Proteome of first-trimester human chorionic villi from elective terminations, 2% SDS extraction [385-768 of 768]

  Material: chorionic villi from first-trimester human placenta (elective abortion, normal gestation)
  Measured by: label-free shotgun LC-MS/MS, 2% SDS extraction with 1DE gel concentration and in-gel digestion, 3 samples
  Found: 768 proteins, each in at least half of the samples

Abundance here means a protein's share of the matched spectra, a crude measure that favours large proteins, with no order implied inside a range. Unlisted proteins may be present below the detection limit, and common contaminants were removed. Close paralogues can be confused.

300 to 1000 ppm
  A1BG (Alpha-1B-glycoprotein)
  ACLY (ATP-citrate synthase)
  AHNAK (Neuroblast differentiation-associated protein AHNAK)
  ANGPT2 (Angiopoietin-2)
  APOH (Beta-2-glycoprotein 1)
  ARHGAP1 (Rho GTPase-activating protein 1)
  ARPC2 (Actin-related protein 2/3 complex subunit 2)
  CAT (Catalase)
  CCT4 (T-complex protein 1 subunit delta)
  CDH1 (Cadherin-1)
  CGA (Glycoprotein hormones alpha chain)
  COLEC12 (Collectin-12)
  COPB2 (Coatomer subunit beta')
  DSP (Desmoplakin)
  ECHS1 (Enoyl-CoA hydratase, mitochondrial)
  ECI1 (Enoyl-CoA delta isomerase 1, mitochondrial)
  EGFR (Epidermal growth factor receptor)
  EIF3A (Eukaryotic translation initiation factor 3 subunit A)
  ESYT1 (Extended synaptotagmin-1)
  GAA (Lysosomal alpha-glucosidase)
  GDF15 (Growth/differentiation factor 15)
  GSTK1 (Glutathione S-transferase kappa 1)
  KCTD12 (BTB/POZ domain-containing protein KCTD12)
  LAMB2 (Laminin subunit beta-2)
  LGALS3 (Galectin-3)
  LRPAP1 (Alpha-2-macroglobulin receptor-associated protein)
  MYL6 (Myosin light polypeptide 6)
  MYO1C (Unconventional myosin-Ic)
  NOS3 (Nitric oxide synthase 3)
  PAEP (Glycodelin)
  PCBP1 (Poly(rC)-binding protein 1)
  PDHB (Pyruvate dehydrogenase E1 component subunit beta, mitochondrial)
  PGM2 (Phosphopentomutase)
  PRDX3 (Thioredoxin-dependent peroxide reductase, mitochondrial)
  PSG2 (Pregnancy-specific beta-1-glycoprotein 2)
  PSMA7 (Proteasome subunit alpha type-7)
  RAB2A (Ras-related protein Rab-2A)
  RALY (RNA-binding protein Raly)
  RBMX (RNA-binding motif protein, X chromosome)
  RPL13A (Large ribosomal subunit protein uL13)
  RPL26L1 (Ribosomal protein uL24-like)
  RPS10 (Small ribosomal subunit protein eS10)
  RPS11 (Small ribosomal subunit protein uS17)
  RPS14 (Small ribosomal subunit protein uS11)
  RPS18 (Small ribosomal subunit protein uS13)
  RPS25 (Small ribosomal subunit protein eS25)
  SDHA (Succinate dehydrogenase [ubiquinone] flavoprotein subunit, mitochondrial)
  SEC23A (Protein transport protein Sec23A)
  SEPTIN2 (Septin-2)
  SFPQ (Splicing factor, proline- and glutamine-rich)
  SFXN3 (Sideroflexin-3)
  SLC25A11 (Mitochondrial 2-oxoglutarate/malate carrier protein)
  SLC25A13 (Electrogenic aspartate/glutamate antiporter SLC25A13, mitochondrial)
  SRSF7 (Serine/arginine-rich splicing factor 7)
  SSR1 (Translocon-associated protein subunit alpha)
  ST13P4 (Putative protein FAM10A4)
  STIP1 (Stress-induced-phosphoprotein 1)
  STT3A (Dolichyl-diphosphooligosaccharide--protein glycosyltransferase subunit STT3A)
  SUCLA2 (Succinate--CoA ligase [ADP-forming] subunit beta, mitochondrial)
  SUCLG1 (Succinate--CoA ligase [ADP/GDP-forming] subunit alpha, mitochondrial)
  SURF4 (Surfeit locus protein 4)
  TBL2 (Transducin beta-like protein 2)
  TINAGL1 (Tubulointerstitial nephritis antigen-like)
  TMED10 (Transmembrane emp24 domain-containing protein 10)
  TMED9 (Transmembrane emp24 domain-containing protein 9)
  TOP1 (DNA topoisomerase 1)
  TPP1 (Tripeptidyl-peptidase 1)
  VAPA (Vesicle-associated membrane protein-associated protein A)
  WDR1 (WD repeat-containing protein 1)

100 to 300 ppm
  AARS1 (Alanine--tRNA ligase, cytoplasmic)
  ABHD11 (sn-1-specific diacylglycerol lipase ABHD11)
  ACSL4 (Long-chain-fatty-acid--CoA ligase 4)
  AGL (Glycogen debranching enzyme)
  AKR1A1 (Aldo-keto reductase family 1 member A1)
  ALDH18A1 (Delta-1-pyrroline-5-carboxylate synthase)
  ALDH9A1 (4-trimethylaminobutyraldehyde dehydrogenase)
  ANP32A (Acidic leucine-rich nuclear phosphoprotein 32 family member A)
  ANP32B (Acidic leucine-rich nuclear phosphoprotein 32 family member B)
  ANXA11 (Annexin A11)
  ANXA7 (Annexin A7)
  APOE (Apolipoprotein E)
  ARCN1 (Coatomer subunit delta)
  ARF1 (ADP-ribosylation factor 1)
  ARF4 (ADP-ribosylation factor 4)
  ARHGDIA (Rho GDP-dissociation inhibitor 1)
  ARHGDIB (Rho GDP-dissociation inhibitor 2)
  ARL6IP5 (PRA1 family protein 3)
  ATIC (Bifunctional purine biosynthesis protein ATIC)
  ATP5PB (ATP synthase peripheral stalk subunit b, mitochondrial)
  ATP5PO (ATP synthase peripheral stalk subunit OSCP, mitochondrial)
  ATP6AP1 (V-type proton ATPase subunit S1)
  ATP6V0D1 (V-type proton ATPase subunit d 1)
  ATP6V1A (V-type proton ATPase catalytic subunit A)
  ATP6V1B2 (V-type proton ATPase subunit B, brain isoform)
  ATP6V1E1 (V-type proton ATPase subunit E 1)
  AZGP1 (Zinc-alpha-2-glycoprotein)
  BCAT2 (Branched-chain-amino-acid aminotransferase, mitochondrial)
  BPGM (Bisphosphoglycerate mutase)
  BUB3 (Mitotic checkpoint protein BUB3)
  CA2 (Carbonic anhydrase 2)
  CALD1 (Caldesmon)
  CBR1 (Carbonyl reductase [NADPH] 1)
  CCT3 (T-complex protein 1 subunit gamma)
  CCT7 (T-complex protein 1 subunit eta)
  CD55 (Complement decay-accelerating factor)
  CD59 (CD59 glycoprotein)
  CDC42 (Cell division control protein 42 homolog)
  CFB (Complement factor B)
  CHCHD3 (MICOS complex subunit MIC19)
  CHID1 (Chitinase domain-containing protein 1)
  CLIC4 (Chloride intracellular channel protein 4)
  CNPY2 (Protein canopy homolog 2)
  COL4A1 (Collagen alpha-1(IV) chain)
  COL4A2 (Collagen alpha-2(IV) chain)
  COX4I1 (Cytochrome c oxidase subunit 4 isoform 1, mitochondrial)
  CPNE1 (Copine-1)
  CPT2 (Carnitine O-palmitoyltransferase 2, mitochondrial)
  CRYAB (Alpha-crystallin B chain)
  CSE1L (Exportin-2)
  CTSB (Cathepsin B)
  DAD1 (Dolichyl-diphosphooligosaccharide--protein glycosyltransferase subunit DAD1)
  DDX1 (ATP-dependent RNA helicase DDX1)
  DDX17 (Probable ATP-dependent RNA helicase DDX17)
  DDX39A (ATP-dependent RNA helicase DDX39A)
  DIABLO (Diablo IAP-binding mitochondrial protein)
  DLAT (Dihydrolipoyllysine-residue acetyltransferase component of pyruvate dehydrogenase complex, mitochondrial)
  DNAJC3 (DnaJ homolog subfamily C member 3)
  DSG2 (Desmoglein-2)
  EBI3 (Interleukin-27 subunit beta)
  EEF1B2 (Elongation factor 1-beta)
  EFTUD2 (116 kDa U5 small nuclear ribonucleoprotein component)
  EIF2S1 (Eukaryotic translation initiation factor 2 subunit 1)
  EIF3B (Eukaryotic translation initiation factor 3 subunit B)
  EIF3CL (Eukaryotic translation initiation factor 3 subunit C-like protein)
  EIF3I (Eukaryotic translation initiation factor 3 subunit I)
  EIF3L (Eukaryotic translation initiation factor 3 subunit L)
  EIF4A3 (Eukaryotic initiation factor 4A-III)
  ELAVL1 (ELAV-like protein 1)
  ENPP1 (Ectonucleotide pyrophosphatase/phosphodiesterase family member 1)
  ENTPD1 (Ectonucleoside triphosphate diphosphohydrolase 1)
  EPRS1 (Bifunctional glutamate/proline--tRNA ligase)
  ERAP1 (Endoplasmic reticulum aminopeptidase 1)
  ERLIN1 (Erlin-1)
  ESD (S-formylglutathione hydrolase)
  ETFDH (Electron transfer flavoprotein-ubiquinone oxidoreductase, mitochondrial)
  ETHE1 (Persulfide dioxygenase ETHE1, mitochondrial)
  FBL (rRNA 2'-O-methyltransferase fibrillarin)
  FKBP2 (Peptidyl-prolyl cis-trans isomerase FKBP2)
  FTL (Ferritin light chain)
  GATD3 (Glutamine amidotransferase-like class 1 domain-containing protein 3, mitochondrial)
  GFPT1 (Glutamine--fructose-6-phosphate aminotransferase [isomerizing] 1)
  GNAI1 (Guanine nucleotide-binding protein G(i) subunit alpha-1)
  GNB1 (Guanine nucleotide-binding protein G(I)/G(S)/G(T) subunit beta-1)
  GPI (Glucose-6-phosphate isomerase)
  GSTO1 (Glutathione S-transferase omega-1)
  H2AZ1 (Histone H2A.Z)
  HADH (Hydroxyacyl-coenzyme A dehydrogenase, mitochondrial)
  HBZ (Hemoglobin subunit zeta)
  HEXB (Beta-hexosaminidase subunit beta)
  HM13 (Signal peptide peptidase)
  HMGB3 (High mobility group protein B3)
  HNRNPH3 (Heterogeneous nuclear ribonucleoprotein H3)
  HSD17B10 (3-hydroxyacyl-CoA dehydrogenase type-2)
  HSPA2 (Heat shock-related 70 kDa protein 2)
  HSPA4 (Heat shock 70 kDa protein 4)
  HSPG2 (Basement membrane-specific heparan sulfate proteoglycan core protein)
  IDH3G (Isocitrate dehydrogenase [NAD] subunit gamma, mitochondrial)
  IGHG4 (Immunoglobulin heavy constant gamma 4)
  IGKV3-20 (Immunoglobulin kappa variable 3-20)
  ITGA5 (Integrin alpha-5)
  ITGB3 (Integrin beta-3)
  ITIH2 (Inter-alpha-trypsin inhibitor heavy chain H2)
  ITIH4 (Inter-alpha-trypsin inhibitor heavy chain H4)
  KHSRP (Far upstream element-binding protein 2)
  KMO (Kynurenine 3-monooxygenase)
  LAMA2 (Laminin subunit alpha-2)
  LAMA5 (Laminin subunit alpha-5)
  LAMP2 (Lysosome-associated membrane glycoprotein 2)
  LAP3 (Cytosol aminopeptidase)
  LGALS1 (Galectin-1)
  LGALS3BP (Galectin-3-binding protein)
  LIN28B (Protein lin-28 homolog B)
  LYZ (Lysozyme C)
  MAN1C1 (Mannosyl-oligosaccharide 1,2-alpha-mannosidase IC)
  MEST (Mesoderm-specific transcript homolog protein)
  MLEC (Malectin)
  MME (Neprilysin)
  MSN (Moesin)
  MT-CO2 (Cytochrome c oxidase subunit 2)
  MYDGF (Myeloid-derived growth factor)
  NACA (Nascent polypeptide-associated complex subunit alpha)
  NAGK (N-acetyl-D-glucosamine kinase)
  NCLN (BOS complex subunit NCLN)
  NCSTN (Nicastrin)
  NDUFS1 (NADH-ubiquinone oxidoreductase 75 kDa subunit, mitochondrial)
  NME2P1 (Putative nucleoside diphosphate kinase)
  NOMO1 (BOS complex subunit NOMO1)
  P0DOX2 (Immunoglobulin alpha-2 heavy chain)
  P3H1 (Prolyl 3-hydroxylase 1)
  PAICS (Bifunctional phosphoribosylaminoimidazole carboxylase/phosphoribosylaminoimidazole succinocarboxamide synthetase)
  PARK7 (Parkinson disease protein 7)
  PCYOX1 (Prenylcysteine oxidase 1)
  PDCD6IP (Programmed cell death 6-interacting protein)
  PEBP1 (Phosphatidylethanolamine-binding protein 1)
  PFKL (ATP-dependent 6-phosphofructokinase, liver type)
  PHGDH (D-3-phosphoglycerate dehydrogenase)
  PPA2 (Inorganic pyrophosphatase 2, mitochondrial)
  PPP1CB (Serine/threonine-protein phosphatase PP1-beta catalytic subunit)
  PPP2CA (Serine/threonine-protein phosphatase 2A catalytic subunit alpha isoform)
  PRDX5 (Peroxiredoxin-5, mitochondrial)
  PRG2 (Bone marrow proteoglycan)
  PRPF19 (Pre-mRNA-processing factor 19)
  PSG1 (Pregnancy-specific beta-1-glycoprotein 1)
  PSMA1 (Proteasome subunit alpha type-1)
  PSMA3 (Proteasome subunit alpha type-3)
  PSMA4 (Proteasome subunit alpha type-4)
  PSMA5 (Proteasome subunit alpha type-5)
  PSMA6 (Proteasome subunit alpha type-6)
  PSMB6 (Proteasome subunit beta type-6)
  PSMC1 (26S proteasome regulatory subunit 4)
  PSMC2 (26S proteasome regulatory subunit 7)
  PSMC3 (26S proteasome regulatory subunit 6A)
  PSMC4 (26S proteasome regulatory subunit 6B)
  PSMD11 (26S proteasome non-ATPase regulatory subunit 11)
  PSMD13 (26S proteasome non-ATPase regulatory subunit 13)
  PSME1 (Proteasome activator complex subunit 1)
  PSME2 (Proteasome activator complex subunit 2)
  PYGL (Glycogen phosphorylase, liver form)
  QARS1 (Glutamine--tRNA ligase)
  QPRT (Nicotinate-nucleotide pyrophosphorylase [carboxylating])
  RAB14 (Ras-related protein Rab-14)
  RAB1B (Ras-related protein Rab-1B)
  RAB5C (Ras-related protein Rab-5C)
  RAB6A (Ras-related protein Rab-6A)
  RAD23B (UV excision repair protein RAD23 homolog B)
  RAP1B (Ras-related protein Rap-1b)
  RARS1 (Arginine--tRNA ligase, cytoplasmic)
  RCC1 (Regulator of chromosome condensation)
  REEP5 (Receptor expression-enhancing protein 5)
  RPL10 (Large ribosomal subunit protein uL16)
  RPL11 (Large ribosomal subunit protein uL5)
  RPL18A (Large ribosomal subunit protein eL20)
  RPL22 (Large ribosomal subunit protein eL22)
  RPL23 (Large ribosomal subunit protein uL14)
  RPL23A (Large ribosomal subunit protein uL23)
  RPL24 (Large ribosomal subunit protein eL24)
  RPL27 (Large ribosomal subunit protein eL27)
  RPL27A (Large ribosomal subunit protein uL15)
  RPL29 (Large ribosomal subunit protein eL29)
  RPL35A (Large ribosomal subunit protein eL33)
  RPL9 (Large ribosomal subunit protein uL6)
  RPS13 (Small ribosomal subunit protein uS15)
  RPS19 (Small ribosomal subunit protein eS19)
  RPS23 (Small ribosomal subunit protein uS12)
  RPS7 (Small ribosomal subunit protein eS7)
  SCARB1 (Scavenger receptor class B member 1)
  SCCPDH (Saccharopine dehydrogenase-like oxidoreductase)
  SDHB (Succinate dehydrogenase [ubiquinone] iron-sulfur subunit, mitochondrial)
  SEL1L (Protein sel-1 homolog 1)
  SEPTIN11 (Septin-11)
  SET (Protein SET)
  SHMT2 (Serine hydroxymethyltransferase, mitochondrial)
  SLC25A1 (Tricarboxylate transport protein, mitochondrial)
  SLC25A24 (Mitochondrial adenyl nucleotide antiporter SLC25A24)
  SLC4A1 (Band 3 anion transport protein)
  SNRNP70 (U1 small nuclear ribonucleoprotein 70 kDa)
  SNRPD2 (Small nuclear ribonucleoprotein Sm D2)
  SPCS2 (Signal peptidase complex subunit 2)
  SPCS3 (Signal peptidase complex subunit 3)
  SPINT1 (Kunitz-type protease inhibitor 1)
  SPTLC1 (Serine palmitoyltransferase 1)
  SRSF2 (Serine/arginine-rich splicing factor 2)
  SRSF4 (Serine/arginine-rich splicing factor 4)
  SSBP1 (Single-stranded DNA-binding protein, mitochondrial)
  SSR4 (Translocon-associated protein subunit delta)
  STOM (Stomatin)
  STOML2 (Stomatin-like protein 2, mitochondrial)
  STT3B (Dolichyl-diphosphooligosaccharide--protein glycosyltransferase subunit STT3B)
  SUCLG2 (Succinate--CoA ligase [GDP-forming] subunit beta, mitochondrial)
  SUMF2 (Inactive C-alpha-formylglycine-generating enzyme 2)
  TCP1 (T-complex protein 1 subunit alpha)
  TECR (Very-long-chain enoyl-CoA reductase)
  TMED4 (Transmembrane emp24 domain-containing protein 4)
  TMED7 (Transmembrane emp24 domain-containing protein 7)
  TMPO (Lamina-associated polypeptide 2, isoforms beta/gamma)
  TNPO1 (Transportin-1)
  TPM3 (Tropomyosin alpha-3 chain)
  TRA2B (Transformer-2 protein homolog beta)
  TTR (Transthyretin)
  TUSC3 (Dolichyl-diphosphooligosaccharide--protein glycosyltransferase subunit TUSC3)
  UFL1 (E3 UFM1-protein ligase 1)
  UGDH (UDP-glucose 6-dehydrogenase)
  UQCRFS1 (Cytochrome b-c1 complex subunit Rieske, mitochondrial)
  USP5 (Ubiquitin carboxyl-terminal hydrolase 5)
  VAT1 (Synaptic vesicle membrane protein VAT-1 homolog)
  VDAC3 (Non-selective voltage-gated ion channel VDAC3)
  YBX1 (Y-box-binding protein 1)
  YWHAH (14-3-3 protein eta)

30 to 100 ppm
  ABHD12 (Lysophosphatidylserine lipase ABHD12)
  ADAM12 (Disintegrin and metalloproteinase domain-containing protein 12)
  ANPEP (Aminopeptidase N)
  APEX1 (DNA repair nuclease/redox regulator APEX1)
  ARPC3 (Actin-related protein 2/3 complex subunit 3)
  ASS1 (Argininosuccinate synthase)
  ATAD3A (ATPase family AAA domain-containing protein 3A)
  ATP5F1D (ATP synthase F(1) complex subunit delta, mitochondrial)
  ATP6V0A1 (V-type proton ATPase 116 kDa subunit a 1)
  CALU (Calumenin)
  CAPZA2 (F-actin-capping protein subunit alpha-2)
  CD36 (Platelet glycoprotein 4)
  CD47 (Leukocyte surface antigen CD47)
  CDC37 (Hsp90 co-chaperone Cdc37)
  CLIC5 (Chloride intracellular channel protein 5)
  COLGALT1 (Procollagen galactosyltransferase 1)
  COTL1 (Coactosin-like protein)
  COX5B (Cytochrome c oxidase subunit 5B, mitochondrial)
  CPNE3 (Copine-3)
  CPPED1 (Serine/threonine-protein phosphatase CPPED1)
  CYC1 (Cytochrome c1, heme protein, mitochondrial)
  DDB1 (DNA damage-binding protein 1)
  DYNC1I2 (Cytoplasmic dynein 1 intermediate chain 2)
  EIF3F (Eukaryotic translation initiation factor 3 subunit F)
  ERGIC3 (Endoplasmic reticulum-Golgi intermediate compartment protein 3)
  ESYT2 (Extended synaptotagmin-2)
  F2 (Prothrombin)
  FDX1 (Adrenodoxin, mitochondrial)
  FUCA1 (Tissue alpha-L-fucosidase)
  GDE1 (Glycerophosphodiester phosphodiesterase 1)
  GLOD4 (Glyoxalase domain-containing protein 4)
  GLUL (Glutamine synthetase)
  GNAI3 (Guanine nucleotide-binding protein G(i) subunit alpha-3)
  H1-10 (Histone H1.10)
  HACD3 (Very-long-chain (3R)-3-hydroxyacyl-CoA dehydratase 3)
  HMGB2 (High mobility group protein B2)
  HNRNPF (Heterogeneous nuclear ribonucleoprotein F)
  IARS1 (Isoleucine--tRNA ligase, cytoplasmic)
  IGLV3-19 (Immunoglobulin lambda variable 3-19)
  IPO7 (Importin-7)
  ITGB4 (Integrin beta-4)
  KTN1 (Kinectin)
  LIMS1 (LIM and senescent cell antigen-like-containing domain protein 1)
  LYPLA1 (Acyl-protein thioesterase 1)
  MAGT1 (Dolichyl-diphosphooligosaccharide--protein glycosyltransferase subunit MAGT1)
  MAPK1 (Mitogen-activated protein kinase 1)
  NANS (N-acetylneuraminate-9-phosphate synthase)
  NDUFS3 (NADH dehydrogenase [ubiquinone] iron-sulfur protein 3, mitochondrial)
  NDUFV1 (NADH dehydrogenase [ubiquinone] flavoprotein 1, mitochondrial)
  OCIAD1 (OCIA domain-containing protein 1)
  PKP2 (Plakophilin-2)
  PLIN3 (Perilipin-3)
  PPIF (Peptidyl-prolyl cis-trans isomerase F, mitochondrial)
  PRRC1 (Protein PRRC1)
  PSMC6 (26S proteasome regulatory subunit 10B)
  PSMD7 (26S proteasome non-ATPase regulatory subunit 7)
  PTPN1 (Tyrosine-protein phosphatase non-receptor type 1)
  RBBP4 (Histone-binding protein RBBP4)
  RHOA (Transforming protein RhoA)
  RPL19 (Large ribosomal subunit protein eL19)
  RPL31 (Large ribosomal subunit protein eL31)
  RPL34 (Large ribosomal subunit protein eL34)
  RPL35 (Large ribosomal subunit protein uL29)
  RPS12 (Small ribosomal subunit protein eS12)
  RPS26 (Small ribosomal subunit protein eS26)
  RUVBL1 (RuvB-like 1)
  RUVBL2 (RuvB-like 2)
  SDF2L1 (Stromal cell-derived factor 2-like protein 1)
  SEC23B (Protein transport protein Sec23B)
  SEC62 (Translocation protein SEC62)
  SEPTIN9 (Septin-9)
  SMC3 (Structural maintenance of chromosomes protein 3)
  SNX6 (Sorting nexin-6)
  SPTAN1 (Spectrin alpha chain, non-erythrocytic 1)
  SPTLC3 (Serine palmitoyltransferase 3)
  SRPRB (Signal recognition particle receptor subunit beta)
  SRSF3 (Serine/arginine-rich splicing factor 3)
  SYNGR2 (Synaptogyrin-2)
  TARS1 (Threonine--tRNA ligase 1, cytoplasmic)
  TOMM70 (Mitochondrial import receptor subunit TOM70)
  TRAP1 (Heat shock protein 75 kDa, mitochondrial)
  TXN (Thioredoxin)
  TXNL1 (Thioredoxin-like protein 1)
  VARS1 (Valine--tRNA ligase)
  VSIR (V-type immunoglobulin domain-containing suppressor of T-cell activation)
  YWHAQ (14-3-3 protein theta)